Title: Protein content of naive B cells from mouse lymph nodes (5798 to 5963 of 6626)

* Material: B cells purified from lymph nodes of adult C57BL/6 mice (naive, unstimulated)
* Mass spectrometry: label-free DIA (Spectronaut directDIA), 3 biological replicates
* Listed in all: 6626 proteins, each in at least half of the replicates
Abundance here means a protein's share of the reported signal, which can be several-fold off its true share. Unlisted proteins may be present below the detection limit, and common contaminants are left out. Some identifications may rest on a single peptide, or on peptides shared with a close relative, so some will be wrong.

Tmem41b (Transmembrane protein 41B): 1.6 ppm; Gpam (Glycerol-3-phosphate acyltransferase 1, mitochondrial): 1.6 ppm; Pusl1 (tRNA pseudouridine synthase-like 1): 1.6 ppm; Bola3 (BolA-like protein 3): 1.6 ppm; Mfsd1 (Lysosomal dipeptide transporter MFSD1): 1.6 ppm; Zcchc7 (Zinc finger CCHC domain-containing protein 7): 1.6 ppm; Rogdi (Protein rogdi homolog): 1.6 ppm; Peak1 (Inactive tyrosine-protein kinase PEAK1): 1.6 ppm; Acbd5 (Acyl-CoA-binding domain-containing protein 5): 1.6 ppm; Tlr7 (Toll-like receptor 7): 1.6 ppm, seen in 2 of 3.
Mbnl3 (Muscleblind-like protein 3): 1.6 ppm; Ppp1r16b (Protein phosphatase 1 regulatory inhibitor subunit 16B): 1.6 ppm; Irgc (Interferon-inducible GTPase 5): 1.6 ppm; Nek3 (Serine/threonine-protein kinase Nek3): 1.6 ppm; Dnajc21 (DnaJ homolog subfamily C member 21): 1.6 ppm; Lat2 (Linker for activation of T-cells family member 2): 1.6 ppm; Cfl2 (Cofilin-2): 1.6 ppm, seen in 2 of 3; Smr3a (Submaxillary gland androgen-regulated protein 3A): 1.6 ppm, seen in 2 of 3; Alyref2 (Aly/REF export factor 2): 1.6 ppm; Atf6b (Cyclic AMP-dependent transcription factor ATF-6 beta): 1.6 ppm.
Shfl (Shiftless antiviral inhibitor of ribosomal frameshifting protein homolog): 1.6 ppm; Cradd (Death domain-containing protein CRADD): 1.6 ppm; S100a6 (Protein S100-A6): 1.6 ppm, seen in 2 of 3; Rlim (E3 ubiquitin-protein ligase RLIM): 1.6 ppm; Slc35a3 (UDP-N-acetylglucosamine transporter): 1.6 ppm; Ambra1 (Activating molecule in BECN1-regulated autophagy protein 1): 1.6 ppm; Tarbp2 (RISC-loading complex subunit TARBP2): 1.6 ppm; Ndufv3 (NADH dehydrogenase [ubiquinone] flavoprotein 3, mitochondrial): 1.6 ppm; Tns3 (Tensin-3): 1.6 ppm; Tmco4 (Transmembrane and coiled-coil domain-containing protein 4): 1.5 ppm.
Tle4 (Transducin-like enhancer protein 4): 1.5 ppm; Wdr90 (WD repeat-containing protein 90): 1.5 ppm; Zc3h12c (Probable ribonuclease ZC3H12C): 1.5 ppm; Ttf2 (Transcription termination factor 2): 1.5 ppm, seen in 2 of 3; Abca3 (Phospholipid-transporting ATPase ABCA3): 1.5 ppm; Pcbp3 (Poly(rC)-binding protein 3): 1.5 ppm; Prorp (Mitochondrial ribonuclease P catalytic subunit): 1.5 ppm; Taf1b (TATA box-binding protein-associated factor RNA polymerase I subunit B): 1.5 ppm; Med7 (Mediator of RNA polymerase II transcription subunit 7): 1.5 ppm; Vamp2 (Vesicle-associated membrane protein 2): 1.5 ppm.
Wdtc1 (WD and tetratricopeptide repeats protein 1): 1.5 ppm; Fam210a (Protein FAM210A): 1.5 ppm, seen in 2 of 3; Atg12 (Ubiquitin-like protein ATG12): 1.5 ppm; Rnf170 (E3 ubiquitin-protein ligase RNF170): 1.5 ppm; Klhl9 (Kelch-like protein 9): 1.5 ppm; Dmac2 (Distal membrane-arm assembly complex protein 2): 1.5 ppm; Cmc4 (Cx9C motif-containing protein 4): 1.5 ppm; Crcp (DNA-directed RNA polymerase III subunit RPC9): 1.5 ppm; R3hcc1 (R3H and coiled-coil domain-containing protein 1): 1.5 ppm; Uqcc2 (Ubiquinol-cytochrome c reductase complex assembly factor 2): 1.5 ppm.
Jtb (Protein JTB): 1.5 ppm, seen in 2 of 3; Mocs1 (Molybdenum cofactor biosynthesis protein 1): 1.5 ppm; Snx19 (Sorting nexin-19): 1.5 ppm; Slc25a35 (Solute carrier family 25 member 35): 1.5 ppm; Fcrl5 (Fc receptor-like protein 5): 1.5 ppm; Knop1 (Lysine-rich nucleolar protein 1): 1.5 ppm; Selenow (Selenoprotein W): 1.5 ppm; Fbxl15 (F-box/LRR-repeat protein 15): 1.5 ppm; Zwint (Outer kinetochore KNL1 complex subunit ZWINT): 1.5 ppm; Hlcs (Biotin--protein ligase): 1.5 ppm.
Nprl3 (GATOR1 complex protein NPRL3): 1.5 ppm; Bin3 (Bridging integrator 3): 1.5 ppm; Tpmt (Thiopurine S-methyltransferase): 1.5 ppm; Col3a1 (Collagen alpha-1(III) chain): 1.5 ppm; Taf12 (Transcription initiation factor TFIID subunit 12): 1.5 ppm; Idua (Alpha-L-iduronidase): 1.5 ppm; Prdm1 (PR domain zinc finger protein 1): 1.5 ppm, seen in 2 of 3; Ccdc69 (Coiled-coil domain-containing protein 69): 1.5 ppm; Serping1 (Plasma protease C1 inhibitor): 1.5 ppm, seen in 2 of 3; Cfap418 (Cilia- and flagella-associated protein 418): 1.5 ppm.
Rhbdd1 (Rhomboid-related protein 4): 1.5 ppm; Gpr107 (Protein GPR107): 1.5 ppm; Slc4a2 (Anion exchange protein 2): 1.5 ppm; Rtp4 (Receptor-transporting protein 4): 1.5 ppm; Dusp28 (Dual specificity phosphatase 28): 1.5 ppm; Tmprss13 (Transmembrane protease serine 13): 1.4 ppm, seen in 2 of 3; Rpusd3 (Mitochondrial mRNA pseudouridine synthase Rpusd3): 1.4 ppm; Tpst1 (Protein-tyrosine sulfotransferase 1): 1.4 ppm; Gsdma (Gasdermin-A): 1.4 ppm; Fbxl18 (E9F-box and leucine-rich repeat protein 18): 1.4 ppm.
Tacc2 (Transforming acidic coiled-coil-containing protein 2): 1.4 ppm, seen in 2 of 3; Zdhhc5 (Palmitoyltransferase ZDHHC5): 1.4 ppm; Mrm3 (rRNA methyltransferase 3, mitochondrial): 1.4 ppm; Pcmtd2 (Protein-L-isoaspartate O-methyltransferase domain-containing protein 2): 1.4 ppm; Vps13b (Intermembrane lipid transfer protein VPS13B): 1.4 ppm, seen in 2 of 3; Zfp646 (Zinc finger protein 646): 1.4 ppm; P01786 (Ig heavy chain V region MOPC 47A): 1.4 ppm; Cox16 (Cytochrome c oxidase assembly protein COX16 homolog, mitochondrial): 1.4 ppm; H2bc18 (Histone H2B type 2-B): 1.4 ppm; Cep76 (Centrosomal protein of 76 kDa): 1.4 ppm.
Trim35 (E3 ubiquitin-protein ligase TRIM35): 1.4 ppm; Fam120b (Constitutive coactivator of peroxisome proliferator-activated receptor gamma): 1.4 ppm; Yipf5 (Protein YIPF5): 1.4 ppm; Igkv3-7 (A0A075B5Immunoglobulin kappa variable 3-7): 1.4 ppm; Ubash3b (Ubiquitin-associated and SH3 domain-containing protein B): 1.4 ppm; Nfkbid (NF-kappa-B inhibitor delta): 1.4 ppm, seen in 2 of 3; Creg1 (Protein CREG1): 1.4 ppm; Znf524 (Zinc finger protein 524): 1.4 ppm; Rrad (GTP-binding protein RAD): 1.4 ppm; Slc25a25 (Mitochondrial adenyl nucleotide antiporter SLC25A25): 1.4 ppm.
Akt3 (RAC-gamma serine/threonine-protein kinase): 1.4 ppm; Cep131 (Centrosomal protein of 131 kDa): 1.4 ppm; Ciao2b (Cytosolic iron-sulfur assembly component 2B): 1.4 ppm; Otud1 (OTU domain-containing protein 1): 1.4 ppm, seen in 2 of 3; Trim32 (E3 ubiquitin-protein ligase TRIM32): 1.4 ppm; Kdm8 (Bifunctional peptidase and arginyl-hydroxylase JMJD5): 1.4 ppm; Ubl3 (Ubiquitin-like protein 3): 1.4 ppm; Rnf216 (E3 ubiquitin-protein ligase RNF216): 1.4 ppm; Nf2 (Merlin): 1.4 ppm, seen in 2 of 3; Dop1a (Protein DOP1A): 1.4 ppm.
Smcr8 (Guanine nucleotide exchange protein SMCR8): 1.4 ppm; Tatdn2 (B7TatD DNase domain containing 2): 1.3 ppm; Slc50a1 (Sugar transporter SWEET1): 1.3 ppm; Q9CR55 (UPF0547 protein C16orf87 homolog): 1.3 ppm; Degs1 (Sphingolipid delta(4)-desaturase DES1): 1.3 ppm, seen in 2 of 3; Rbms3 (RNA-binding motif, single-stranded-interacting protein 3): 1.3 ppm; Elk3 (ETS domain-containing protein Elk-3): 1.3 ppm; P01680 (Ig kappa chain V-IV region S107B): 1.3 ppm, seen in 2 of 3; Usp12 (Ubiquitin carboxyl-terminal hydrolase 12): 1.3 ppm; Znf146 (Zinc finger protein OZF): 1.3 ppm.
Katna1 (Katanin p60 ATPase-containing subunit A1): 1.3 ppm; Srr (Serine racemase): 1.3 ppm; Prmt6 (Protein arginine N-methyltransferase 6): 1.3 ppm; Chchd10 (Q2CHCH domain-containing protein): 1.3 ppm; Bpgm (Bisphosphoglycerate mutase): 1.3 ppm; R3hdm1 (B9R3hdm1 protein): 1.3 ppm; Ksr1 (Kinase suppressor of Ras 1): 1.3 ppm; St3gal1 (CMP-N-acetylneuraminate-beta-galactosamide-alpha-2,3-sialyltransferase 1): 1.3 ppm; Cln5 (Bis(monoacylglycero)phosphate synthase CLN5): 1.3 ppm; Chfr (E3 ubiquitin-protein ligase CHFR): 1.3 ppm.
Srgap2 (SLIT-ROBO Rho GTPase-activating protein 2): 1.3 ppm, seen in 2 of 3; Cmc1 (COX assembly mitochondrial protein homolog): 1.3 ppm, seen in 2 of 3; Mterf3 (Transcription termination factor 3, mitochondrial): 1.3 ppm; Polg (DNA polymerase subunit gamma-1): 1.3 ppm; Mrps18c (Small ribosomal subunit protein bS18m): 1.3 ppm; Cep97 (Centrosomal protein of 97 kDa): 1.3 ppm; Trdmt1 (tRNA (cytosine(38)-C(5))-methyltransferase): 1.3 ppm; S1pr1 (Sphingosine 1-phosphate receptor 1): 1.3 ppm; Luzp1 (Leucine zipper protein 1): 1.3 ppm, seen in 2 of 3; Ralbp1 (RalA-binding protein 1): 1.3 ppm.
Thtpa (Thiamine-triphosphatase): 1.3 ppm, seen in 2 of 3; Ralb (Ras-related protein Ral-B): 1.3 ppm; Il1rap (Interleukin-1 receptor accessory protein): 1.3 ppm, seen in 2 of 3; Gde1 (Glycerophosphodiester phosphodiesterase 1): 1.3 ppm; Rnf115 (E3 ubiquitin-protein ligase RNF115): 1.3 ppm; Galns (N-acetylgalactosamine-6-sulfatase): 1.3 ppm; Gnaq (Guanine nucleotide-binding protein G(q) subunit alpha): 1.3 ppm, seen in 2 of 3; Tmem256 (Transmembrane protein 256): 1.3 ppm; Sfmbt1 (Scm-like with four MBT domains protein 1): 1.3 ppm; Mapk8 (Mitogen-activated protein kinase 8): 1.3 ppm.
Tmem167a (Protein kish-A): 1.3 ppm, seen in 2 of 3; Snrk (SNF-related serine/threonine-protein kinase): 1.3 ppm; Itpk1 (Inositol-tetrakisphosphate 1-kinase): 1.3 ppm; Chchd6 (MICOS complex subunit Mic25): 1.3 ppm; Eml1 (Echinoderm microtubule-associated protein-like 1): 1.3 ppm, seen in 2 of 3; Lsm14b (Protein LSM14 homolog B): 1.2 ppm; Slc31a1 (High affinity copper uptake protein 1): 1.2 ppm; Tmem143 (Transmembrane protein 143): 1.2 ppm; Trpc4ap (Short transient receptor potential channel 4-associated protein): 1.2 ppm, seen in 2 of 3; Ctnna1 (Catenin alpha-1): 1.2 ppm, seen in 2 of 3.
Csnk1g2 (Casein kinase I isoform gamma-2): 1.2 ppm; Sugp2 (SURP and G-patch domain-containing protein 2): 1.2 ppm; Poc1a (POC1 centriolar protein homolog A): 1.2 ppm; Coa6 (Cytochrome c oxidase assembly factor 6 homolog): 1.2 ppm; Zhx1 (Zinc fingers and homeoboxes protein 1): 1.2 ppm; Rab28 (Ras-related protein Rab-28): 1.2 ppm.